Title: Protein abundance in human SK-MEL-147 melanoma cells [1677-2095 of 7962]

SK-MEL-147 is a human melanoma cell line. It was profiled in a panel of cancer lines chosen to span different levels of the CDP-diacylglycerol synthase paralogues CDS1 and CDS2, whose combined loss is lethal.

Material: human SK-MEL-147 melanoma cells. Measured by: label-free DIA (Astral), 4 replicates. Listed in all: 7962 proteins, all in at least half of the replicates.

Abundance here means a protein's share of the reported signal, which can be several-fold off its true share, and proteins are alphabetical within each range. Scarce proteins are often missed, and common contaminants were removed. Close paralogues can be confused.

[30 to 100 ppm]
Acetoacetyl-CoA synthetase (AACS); Angio-associated migratory cell protein (AAMP); L-aminoadipate-semialdehyde dehydrogenase-phosphopantetheinyl transferase (AASDHPPT); Protein AATF (AATF); Iron-sulfur clusters transporter ABCB7, mitochondrial (ABCB7); Palmitoyl-protein thioesterase ABHD10, mitochondrial (ABHD10); Abl interactor 1 (ABI1); Apoptotic chromatin condensation inducer in the nucleus (ACIN1); Acyl-coenzyme A thioesterase 13 (ACOT13); Aminoacylase-1 (ACY1); Activity-dependent neuroprotector homeobox protein (ADNP); Mitochondrial inner membrane m-AAA protease component AFG3L2 (AFG3L2); Apoptosis-inducing factor 1, mitochondrial (AIFM1); Ferroptosis suppressor protein 1 (AIFM2); A-kinase anchor protein 8 (AKAP8); Aflatoxin B1 aldehyde reductase member 2 (AKR7A2); CD166 antigen (ALCAM); Fructose-bisphosphate aldolase C (ALDOC); Annexin A4 (ANXA4); AP-2 complex subunit alpha-2 (AP2A2); AP-3 complex subunit sigma-1 (AP3S1); RNA helicase aquarius (AQR); ADP-ribosylation factor-like protein 3 (ARL3); ATPase family AAA domain-containing protein 3A (ATAD3A); Plasma membrane calcium-transporting ATPase 4 (ATP2B4); ATPase inhibitor, mitochondrial (ATP5IF1).
V-type proton ATPase subunit D (ATP6V1D); Ataxin-10 (ATXN10); BAG family molecular chaperone regulator 3 (BAG3); Bromodomain adjacent to zinc finger domain protein 1A (BAZ1A); Tyrosine-protein kinase BAZ1B (BAZ1B); BH3-interacting domain death agonist (BID); Bleomycin hydrolase (BLMH); BRI3-binding protein (BRI3BP); 18S rRNA (guanine-N(7))-methyltransferase (BUD23); Protein BUD31 homolog (BUD31); Bystin (BYSL); UPF0696 protein C11orf68 (C11orf68); UPF0488 protein C8orf33 (C8orf33); Voltage-dependent R-type calcium channel subunit alpha-1E (CACNA1E); Calcium/calmodulin-dependent protein kinase type II subunit delta (CAMK2D); Calpastatin (CAST); Carbonyl reductase [NADPH] 3 (CBR3); Cell division cycle and apoptosis regulator protein 1 (CCAR1); Coiled-coil domain-containing protein 33 (CCDC33); CD276 antigen (CD276); Translation initiation factor eIF2 assembly protein (CDC123); Cell division cycle protein 23 homolog (CDC23); Cyclin-dependent kinase 11A (CDK11A/CDK11B); Cyclin-dependent kinase 2 (CDK2); Centrosomal protein of 170 kDa (CEP170); Ceramide synthase 2 (CERS2).
Cilia- and flagella-associated protein 20 (CFAP20); Coiled-coil-helix-coiled-coil-helix domain-containing protein 2 (CHCHD2/CHCHD2P9); Calcium homeostasis endoplasmic reticulum protein (CHERP); Chitinase domain-containing protein 1 (CHID1); Charged multivesicular body protein 3 (CHMP3); CDGSH iron-sulfur domain-containing protein 2 (CISD2); CAP-Gly domain-containing linker protein 1 (CLIP1); Clathrin light chain B (CLTB); Protein CMSS1 (CMSS1); CCR4-NOT transcription complex subunit 1 (CNOT1); Procollagen galactosyltransferase 1 (COLGALT1); COP9 signalosome complex subunit 7b (COPS7B); Cytochrome c oxidase assembly protein COX20, mitochondrial (COX20); Cleavage and polyadenylation specificity factor subunit 2 (CPSF2); Crk-like protein (CRKL); Crooked neck-like protein 1 (CRNKL1); Cartilage-associated protein (CRTAP); Cleavage stimulation factor subunit 2 (CSTF2); Cleavage stimulation factor subunit 3 (CSTF3); C-terminal-binding protein 1 (CTBP1); Beta-catenin-like protein 1 (CTNNBL1); Cullin-2 (CUL2); Spliceosome-associated protein CWC15 homolog (CWC15); Pre-mRNA-splicing factor CWC22 homolog (CWC22); NADH-cytochrome b5 reductase 1 (CYB5R1); CYFIP-related Rac1 interactor B (CYRIB).
Small ribosomal subunit protein mS29 (DAP3); Deoxycytidine kinase (DCK); Deoxycytidylate deaminase (DCTD); Probable ATP-dependent RNA helicase DDX23 (DDX23); ATP-dependent RNA helicase DDX54 (DDX54); Probable ATP-dependent RNA helicase DDX56 (DDX56); DNA fragmentation factor subunit alpha (DFFA); ATP-dependent DNA/RNA helicase DHX36 (DHX36); DnaJ homolog subfamily B member 2 (DNAJB2); Mitochondrial import inner membrane translocase subunit TIM14 (DNAJC19); DnaJ homolog subfamily C member 3 (DNAJC3); Dolichol-phosphate mannosyltransferase subunit 3 (DPM3); Protein Dr1 (DR1); D-aminoacyl-tRNA deacylase 1 (DTD1); Dynein light chain Tctex-type 3 (DYNLT3); Enoyl-CoA delta isomerase 1, mitochondrial (ECI1); Proteasome adapter and scaffold protein ECM29 (ECPAS); Translation initiation factor eIF2B subunit epsilon (EIF2B5); Endoplasmic reticulum membrane protein complex subunit 7 (EMC7); Protein enabled homolog (ENAH); Alpha-endosulfine (ENSA); Epsin-1 (EPN1); Epidermal growth factor receptor kinase substrate 8 (EPS8); Erbin (ERBIN); Endoplasmic reticulum-Golgi intermediate compartment protein 1 (ERGIC1); Erlin-1 (ERLIN1).
ESF1 homolog (ESF1); Exosome complex component CSL4 (EXOSC1); FAS-associated death domain protein (FADD); FAS-associated factor 2 (FAF2); Constitutive coactivator of PPAR-gamma-like protein 1 (FAM120A); Protein FAM32A (FAM32A); Protein FAM3C (FAM3C); Protein FAM98A (FAM98A); Fatty acyl-CoA reductase 1 (FAR1); Phenylalanine--tRNA ligase alpha subunit (FARSA); FAST kinase domain-containing protein 2, mitochondrial (FASTKD2); RNA 2'-O-methyltransferase FBLL1 (FBLL1); Peptidyl-prolyl cis-trans isomerase FKBP8 (FKBP8); Alpha-ketoglutarate-dependent dioxygenase FTO (FTO); Gamma-aminobutyric acid receptor-associated protein (GABARAP); Galactokinase (GALK1); Glutamine amidotransferase-like class 1 domain-containing protein 3, mitochondrial (GATD3); Growth hormone-inducible transmembrane protein (GHITM); PDZ domain-containing protein GIPC1 (GIPC1); Golgi apparatus protein 1 (GLG1); Guanine nucleotide-binding protein subunit alpha-11 (GNA11); Nucleolar GTP-binding protein 2 (GNL2); Glucosamine 6-phosphate N-acetyltransferase (GNPNAT1); Golgi integral membrane protein 4 (GOLIM4); Glycerol-3-phosphate dehydrogenase, mitochondrial (GPD2); Growth factor receptor-bound protein 2 (GRB2).
Beta-adrenergic receptor kinase 1 (GRK2); Glycogen synthase kinase-3 alpha (GSK3A); Transcription initiation factor IIB (GTF2B); Histone H2B type 3-B (H2BC26/H2BC20P/H2BC19P); Heme-binding protein 1 (HEBP1); Protein HEXIM1 (HEXIM1); Hepatocyte growth factor-regulated tyrosine kinase substrate (HGS); HIRA-interacting protein 3 (HIRIP3); HLA class I histocompatibility antigen, C alpha chain (HLA-C); HLA class II histocompatibility antigen, DP alpha 1 chain (HLA-DPA1); Heme oxygenase 2 (HMOX2); Heterogeneous nuclear ribonucleoprotein C-like 1 (HNRNPCL1/HNRNPCL3/HNRNPCL4); Heterogeneous nuclear ribonucleoprotein H2 (HNRNPH2); Hippocalcin-like protein 1 (HPCAL1); Heparan sulfate 2-O-sulfotransferase 1 (HS2ST1); Heat shock 70 kDa protein 14 (HSPA14); E3 ubiquitin-protein ligase HUWE1 (HUWE1); U3 small nucleolar ribonucleoprotein protein IMP4 (IMP4); Inositol monophosphatase 1 (IMPA1); Importin-11 (IPO11); Ras GTPase-activating-like protein IQGAP3 (IQGAP3); Interferon regulatory factor 2-binding protein 1 (IRF2BP1); Integrin alpha-4 (ITGA4); Integrin alpha-5 (ITGA5); Integrin beta-5 (ITGB5); Isovaleryl-CoA dehydrogenase, mitochondrial (IVD).
Jupiter microtubule associated homolog 2 (JPT2); Katanin p60 ATPase-containing subunit A-like 2 (KATNAL2); Lysine-specific histone demethylase 1A (KDM1A); KRR1 small subunit processome component homolog (KRR1); Glutathione S-transferase LANCL1 (LANCL1); Galectin-3 (LGALS3); LIM and cysteine-rich domains protein 1 (LMCD1); Lipoma-preferred partner (LPP); Leucine-rich repeat flightless-interacting protein 2 (LRRFIP2); U6 snRNA-associated Sm-like protein LSm1 (LSM1); U6 snRNA-associated Sm-like protein LSm7 (LSM7); Putative RNA-binding protein Luc7-like 1 (LUC7L); Microtubule-actin cross-linking factor 1, isoforms 1/2/3/4/5 (MACF1); Core histone macro-H2A.2 (MACROH2A2); Protein MAK16 homolog (MAK16); Methyl-CpG-binding domain protein 3 (MBD3); Melanotransferrin (MELTF); Protein MEMO1 (MEMO1); LRP chaperone MESD (MESD); rRNA N(6)-adenosine-methyltransferase METTL5 (METTL5); Microfibrillar-associated protein 1 (MFAP1); Transport and Golgi organization protein 1 homolog (MIA3); E3 ubiquitin-protein ligase Midline-1 (MID1); Malectin (MLEC); Matrix metalloproteinase-14 (MMP14); Mannosyl-oligosaccharide glucosidase (MOGS).
Mortality factor 4-like protein 2 (MORF4L2); Mannose-P-dolichol utilization defect 1 protein (MPDU1); Large ribosomal subunit protein bL12m (MRPL12); Large ribosomal subunit protein uL16m (MRPL16); Large ribosomal subunit protein bL17m (MRPL17); Large ribosomal subunit protein bL19m (MRPL19); Large ribosomal subunit protein bL21m (MRPL21); Large ribosomal subunit protein uL22m (MRPL22); Large ribosomal subunit protein uL24m (MRPL24); Large ribosomal subunit protein bL27m (MRPL27); Large ribosomal subunit protein mL41 (MRPL41); Large ribosomal subunit protein mL44 (MRPL44); Large ribosomal subunit protein uL29m (MRPL47); Large ribosomal subunit protein mL49 (MRPL49); Large ribosomal subunit protein mL63 (MRPL57); Large ribosomal subunit protein bL9m (MRPL9); Large ribosomal subunit protein mL66 (MRPS18A); Small ribosomal subunit protein uS2m (MRPS2); Small ribosomal subunit protein mS23 (MRPS23); Small ribosomal subunit protein mS31 (MRPS31); Small ribosomal subunit protein mS34 (MRPS34); Small ribosomal subunit protein mS35 (MRPS35); Small ribosomal subunit protein bS6m (MRPS6); Small ribosomal subunit protein uS7m (MRPS7); Mitochondrial peptide methionine sulfoxide reductase (MSRA); Mitochondrial carrier homolog 1 (MTCH1).
Myotrophin (MTPN); E3 ubiquitin-protein ligase MYCBP2 (MYCBP2); Unconventional myosin-Ie (MYO1E); Putative nascent polypeptide-associated complex subunit alpha-like protein (NACA4P); ATP-dependent (S)-NAD(P)H-hydrate dehydratase (NAXD); NAD(P)H-hydrate epimerase (NAXE); Neurocalcin-delta (NCALD/HPCAL1/HPCA); Condensin complex subunit 1 (NCAPD2); Neutral cholesterol ester hydrolase 1 (NCEH1); BOS complex subunit NCLN (NCLN); Nuclear receptor coactivator 5 (NCOA5); Nicastrin (NCSTN); Protein NDRG3 (NDRG3); NADH dehydrogenase [ubiquinone] 1 alpha subcomplex subunit 10, mitochondrial (NDUFA10); NADH dehydrogenase [ubiquinone] 1 alpha subcomplex subunit 13 (NDUFA13); NADH dehydrogenase [ubiquinone] 1 alpha subcomplex subunit 5 (NDUFA5); NADH dehydrogenase [ubiquinone] 1 alpha subcomplex subunit 6 (NDUFA6); NADH dehydrogenase [ubiquinone] iron-sulfur protein 5 (NDUFS5); NADH dehydrogenase [ubiquinone] iron-sulfur protein 7, mitochondrial (NDUFS7); NADH dehydrogenase [ubiquinone] iron-sulfur protein 8, mitochondrial (NDUFS8); NADH dehydrogenase [ubiquinone] flavoprotein 1, mitochondrial (NDUFV1); Nuclear factor NF-kappa-B p105 subunit (NFKB1); Cysteine desulfurase (NFS1); Protein Niban 1 (NIBAN1); NF-kappa-B-repressing factor (NKRF); Notchless protein homolog 1 (NLE1).
60S ribosomal export protein NMD3 (NMD3); RNA-binding protein NOB1 (NOB1); Nucleolar complex protein 4 homolog (NOC4L); Nucleolar protein 10 (NOL10); Nucleolar protein 11 (NOL11); Nucleolar protein 6 (NOL6); U3 small nucleolar RNA-associated protein NOL7 (NOL7); BOS complex subunit NOMO1 (NOMO1/NOMO2); H/ACA ribonucleoprotein complex subunit 3 (NOP10); Ribosome biogenesis protein NOP53 (NOP53); NOP protein chaperone 1 (NOPCHAP1); Nuclear protein localization protein 4 homolog (NPLOC4); 28S rRNA (cytosine-C(5))-methyltransferase (NSUN5); Diphosphoinositol polyphosphate phosphohydrolase 3-beta (NUDT11/NUDT4/NUDT10/…); Nuclear pore complex protein Nup133 (NUP133); Nuclear pore complex protein Nup214 (NUP214); Nucleoporin NUP35 (NUP35); Nucleoporin Nup37 (NUP37); Nucleoporin p58/p45 (NUP58); Nuclear pore glycoprotein p62 (NUP62); Nuclear pore complex protein Nup88 (NUP88); Nuclear RNA export factor 1 (NXF1); OCIA domain-containing protein 1 (OCIAD1); OCIA domain-containing protein 2 (OCIAD2); Dynamin-like GTPase OPA1, mitochondrial (OPA1); Optic atrophy 3 protein (OPA3).
Oxysterol-binding protein 1 (OSBP); Mitochondrial inner membrane protein OXA1L (OXA1L); RNA polymerase II-associated factor 1 homolog (PAF1); Platelet-activating factor acetylhydrolase IB subunit alpha2 (PAFAH1B2); Bifunctional 3'-phosphoadenosine 5'-phosphosulfate synthase 1 (PAPSS1); Partitioning defective 3 homolog (PARD3); Pterin-4-alpha-carbinolamine dehydratase (PCBD1); PCNA-associated factor (PCLAF); Prenylcysteine oxidase 1 (PCYOX1); Choline-phosphate cytidylyltransferase A (PCYT1A); Proline-, glutamic acid- and leucine-rich protein 1 (PELP1); Prefoldin subunit 4 (PFDN4); ATP-dependent 6-phosphofructokinase, liver type (PFKL); Membrane-associated progesterone receptor component 1 (PGRMC1); GPI-anchor transamidase component PIGT (PIGT); Peptidyl-prolyl cis-trans isomerase NIMA-interacting 4 (PIN4); 1-phosphatidylinositol 4,5-bisphosphate phosphodiesterase beta-3 (PLCB3); Procollagen-lysine,2-oxoglutarate 5-dioxygenase 1 (PLOD1); Pleiotropic regulator 1 (PLRG1); Plastin-1 (PLS1); Plastin-3 (PLS3); GDP-fucose protein O-fucosyltransferase 1 (POFUT1); DNA-directed RNA polymerase II subunit RPB3 (POLR2C); DNA-directed RNA polymerase, mitochondrial (POLRMT); Ribonucleases P/MRP protein subunit POP1 (POP1); Amidophosphoribosyltransferase (PPAT).
Phosphopantothenate--cysteine ligase (PPCS); Protein phosphatase 1F (PPM1F); Protein phosphatase 1 regulatory subunit 7 (PPP1R7); Serine/threonine-protein phosphatase 4 catalytic subunit (PPP4C); PRA1 family protein 2 (PRAF2); Prolyl endopeptidase (PREP); 5'-AMP-activated protein kinase subunit gamma-1 (PRKAG1); Protein kinase C delta type (PRKCD); Protein kinase C iota type (PRKCI); Major prion protein (PRNP); Serine/threonine-protein kinase PRP4 homolog (PRP4K); Protein PRRC1 (PRRC1); Phosphoribosyltransferase domain-containing protein 1 (PRTFDC1); Pituitary tumor-transforming gene 1 protein-interacting protein (PTTG1IP); Transcriptional regulator protein Pur-beta (PURB); Poliovirus receptor (PVR); Periodic tryptophan protein 1 homolog (PWP1); Pyrroline-5-carboxylate reductase 2 (PYCR2); KH domain-containing RNA-binding protein QKI (QKI); Queuine tRNA-ribosyltransferase catalytic subunit 1 (QTRT1); Ras-related protein Rab-32 (RAB32); Ras-related protein Rab-5A (RAB5A); Ankycorbin (RAI14); Ran-binding protein 3 (RANBP3); Ras-related protein Rap-1b (RAP1B/RAP1BL); Histone-binding protein RBBP4 (RBBP4).
RNA-binding protein 26 (RBM26); RNA-binding protein 4 (RBM4); Replication factor C subunit 2 (RFC2); Rho-related GTP-binding protein RhoC (RHOC); E3 ubiquitin-protein ligase RING1 (RING1); Serine/threonine-protein kinase RIO1 (RIOK1); Regulator of microtubule dynamics protein 1 (RMDN1); Rho-associated protein kinase 1 (ROCK1); Ribulose-phosphate 3-epimerase (RPE/RPEL1); Ribosome production factor 1 (RPF1); Ribosomal protein uL24-like (RPL26L1); Ribosomal protein S6 kinase alpha-3 (RPS6KA3); Ras-related protein R-Ras2 (RRAS2); Ribosomal RNA processing protein 1 homolog B (RRP1B); Replication termination factor 2 (RTF2); Runt-related transcription factor 1 (RUNX1); Sorting and assembly machinery component 50 homolog (SAMM50); Protein SCO1 homolog, mitochondrial (SCO1); Protein SDA1 homolog (SDAD1); Stromal cell-derived factor 2 (SDF2); Protein transport protein Sec23A (SEC23A); SEC23-interacting protein (SEC23IP); Sphingosine-1-phosphate lyase 1 (SGPL1); Paired amphipathic helix protein Sin3a (SIN3A); Zinc transporter ZIP9 (SLC39A9); SAFB-like transcription modulator (SLTM).
SWI/SNF-related matrix-associated actin-dependent regulator of chromatin subfamily B member 1 (SMARCB1); SWI/SNF complex subunit SMARCC2 (SMARCC2); SWI/SNF-related matrix-associated actin-dependent regulator of chromatin subfamily E member 1 (SMARCE1); Survival of motor neuron-related-splicing factor 30 (SMNDC1); Synaptosomal-associated protein 23 (SNAP23); Synaptosomal-associated protein 29 (SNAP29); Small nuclear ribonucleoprotein F (SNRPF); SNW domain-containing protein 1 (SNW1); Sterol O-acyltransferase 1 (SOAT1); Protein SON (SON); Spartin (SPART); SPATS2-like protein (SPATS2L); Sepiapterin reductase (SPR); Signal recognition particle 19 kDa protein (SRP19); SRSF protein kinase 1 (SRPK1); Stromal interaction molecule 1 (STIM1); Stomatin (STOM); Dolichyl-diphosphooligosaccharide--protein glycosyltransferase subunit STT3B (STT3B); E3 ubiquitin-protein ligase CHIP (STUB1); Succinate--CoA ligase [ADP-forming] subunit beta, mitochondrial (SUCLA2); Transcription elongation factor SPT6 (SUPT6H); Surfeit locus protein 6 (SURF6); Deoxyribonuclease TATDN1 (TATDN1); Tubulin-specific chaperone E (TBCE); F-box-like/WD repeat-containing protein TBL1XR1 (TBL1XR1); Testis-expressed protein 10 (TEX10).
Dimethyladenosine transferase 2, mitochondrial (TFB2M); Probable tRNA(His) guanylyltransferase (THG1L); THO complex subunit 3 (THOC3); Thimet oligopeptidase (THOP1); Fructose-2,6-bisphosphatase TIGAR (TIGAR); Tight junction protein 2 (TJP2); Protein kish-A (TMEM167A); Transmembrane protein 214 (TMEM214); Transmembrane protein 230 (TMEM230); Transmembrane protein 70, mitochondrial (TMEM70); Sigma intracellular receptor 2 (TMEM97); Lamina-associated polypeptide 2, isoform alpha (TMPO); Transportin-3 (TNPO3); Mitochondrial import receptor subunit TOM22 homolog (TOMM22); DNA topoisomerase 2-beta (TOP2B); Tumor protein D52 (TPD52); Targeting protein for Xklp2 (TPX2); Transformer-2 protein homolog alpha (TRA2A); tRNA (guanine(26)-N(2))-dimethyltransferase (TRMT1); tRNA (adenine(58)-N(1))-methyltransferase non-catalytic subunit TRM6 (TRMT6); Translin-associated protein X (TSNAX); Tetraspanin-4 (TSPAN4); Tetratricopeptide repeat protein 4 (TTC4); TELO2-interacting protein 1 homolog (TTI1); Tubulin--tyrosine ligase-like protein 12 (TTLL12); Tubulin gamma-1 chain (TUBG1/TUBG2).
Ubiquitin-like modifier-activating enzyme 5 (UBA5); Ubiquitin-conjugating enzyme E2 H (UBE2H); Ubiquitin recognition factor in ER-associated degradation protein 1 (UFD1); E3 ubiquitin-protein ligase UHRF1 (UHRF1); Protein unc-45 homolog A (UNC45A); Cytochrome b-c1 complex subunit 6, mitochondrial (UQCRH); Uroporphyrinogen decarboxylase (UROD); Ubiquitin carboxyl-terminal hydrolase 10 (USP10); Ubiquitin carboxyl-terminal hydrolase 15 (USP15); Ubiquitin carboxyl-terminal hydrolase 9X (USP9X); U3 small nucleolar RNA-associated protein 15 homolog (UTP15); U3 small nucleolar RNA-associated protein 18 homolog (UTP18); Small subunit processome component 20 homolog (UTP20); Something about silencing protein 10 (UTP3); Vesicle-associated membrane protein 7 (VAMP7); Synaptic vesicle membrane protein VAT-1 homolog (VAT1); Vitamin K epoxide reductase complex subunit 1 (VKORC1); Vacuolar protein-sorting-associated protein 25 (VPS25); Vacuolar protein sorting-associated protein 4B (VPS4B); Wings apart-like protein homolog (WAPL); WD repeat-containing protein 36 (WDR36); WD repeat-containing protein 46 (WDR46); WD repeat-containing protein 74 (WDR74); Exportin-5 (XPO5); Exportin-6 (XPO6); YTH domain-containing protein 1 (YTHDC1).
Zinc finger CCCH domain-containing protein 14 (ZC3H14); Zinc finger CCCH-type antiviral protein 1 (ZC3HAV1); Zinc finger RNA-binding protein (ZFR).